IIL1 3-isopropylmalate dehydratase large subunit, chloroplastic, Arabidopsis thaliana [Q94AR8]

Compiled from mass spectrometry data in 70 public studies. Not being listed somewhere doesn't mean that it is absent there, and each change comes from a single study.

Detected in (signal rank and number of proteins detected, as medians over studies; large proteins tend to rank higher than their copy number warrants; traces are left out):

- cell suspension culture	no. 180 of 4800 (1 study)
- root	no. 340 of 4800 (7 studies, 150 to 790)
- shoot	no. 360 of 4400 (5 studies, 250 to 1600)
- cultured cells	no. 350 of 3500 (3 studies, 240 to 480)
- rosette	no. 330 of 2500 (5 studies, 100 to 1000)
- whole plant	no. 490 of 4600 (5 studies, 100 to 1600)
- seedling	no. 490 of 3900 (20 studies, middle half 360 to 580)
- mature pollen	no. 520 of 3700 (1 study)
- leaf epidermis	no. 520 of 3700 (1 study)
- leaf	no. 460 of 2500 (15 studies, middle half 310 to 650)
- leaf epidermis (Arabidopsis thaliana with Fusarium graminearum)	no. 620 of 3600 (1 study)
- seedling (Arabidopsis thaliana with Actinacidiphila cocklensis)	no. 570 of 2400 (1 study)
- seed	no. 860 of 4400 (2 studies, 560 to 1200)
- seedling (Arabidopsis thaliana with Actinacidiphila bryophytorum)	no. 630 of 2400 (1 study)
- dry seed	no. 1100 of 2800 (1 study)

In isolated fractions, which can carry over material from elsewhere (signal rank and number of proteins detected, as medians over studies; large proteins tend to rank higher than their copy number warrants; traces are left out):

- cell suspension culture, soluble fraction	no. 150 of 6000 (1 study)
- leaf, endogenous peptides	no. 33 of 180 (1 study)
- cotyledon, soluble fraction	no. 170 of 1800 (1 study)
- hypocotyl, cytosol	no. 280 of 2900 (1 study)
- leaf, ammonium sulfate fraction	no. 230 of 1300 (1 study)
- leaf, chloroplasts	no. 270 of 1400 (1 study)
- seed, monosomes	no. 1300 of 6300 (1 study)
- seed, polysomes	no. 1500 of 6400 (1 study)

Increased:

- roots of Arabidopsis thaliana seedlings | G. diazotrophicus PAL5 volatiles (21 days) vs no volatiles | 1.7× (n=3)
- seedlings of Arabidopsis thaliana Col-0 | clpc1 mutant vs wild type | 1.6× (n=3)
- seedlings of Arabidopsis thaliana Col-0 | gun1-101 clpc1 double mutant (20 days) vs wild type (11 days) | 1.5× (n=3)
- whole seedlings of Arabidopsis thaliana Col-0 grown 3 days in the dark | 72 h white light vs 0 h (etiolated) | 1.8× (n=3)
- whole seedlings of Arabidopsis thaliana Col-0 grown 3 days in the dark | 96 h white light vs 0 h (etiolated) | 2.3× (n=3)

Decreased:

- rosette leaves of hydroponically grown Arabidopsis thaliana Col-0 plants | iron deficiency vs control | 2.7× (n=4)
- rosette leaves of hydroponically grown Arabidopsis thaliana Col-0 plants | simultaneous copper and iron deficiency vs control | 2.2× (n=4)
- leaves of hydroponically grown Arabidopsis thaliana plants carrying dexamethasone-inducible Agrobacterium ipt (DEX:IPT) | cold (5 °C, 7 days) in the dark vs 20 °C at standard light, both with dexamethasone | 1.6×
- seeds of Arabidopsis thaliana Col-0 | 72 h vs 48 h after imbibition | 1.8× (n=3)
- seedlings of Arabidopsis thaliana Col-0 | 150 mM NaCl for 2 days vs untreated, in Col-0 | 1.8× (n=3)
- Arabidopsis thaliana plants | carbon starvation vs control with carbon, in atg5 knockout | 1.6× (n=4)
- Arabidopsis thaliana plants | carbon starvation vs control with carbon, in atg7 knockout | 1.7× (n=4)
- Arabidopsis thaliana plants | carbon starvation vs control with carbon, in atg8 nine-gene mutant | 1.6× (n=4)

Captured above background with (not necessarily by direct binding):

- anti-GFP pull-downs from 14-day-old Arabidopsis thaliana seedlings | NFU1-GFP pull-down vs GFP alone | quantified only in NFU1-GFP (n=4)
- streptavidin pull-downs of biotinylated proteins from Arabidopsis thaliana seedlings | Turbo-FMT pull-down vs Turbo-YFP pull-down | 12× (n=2)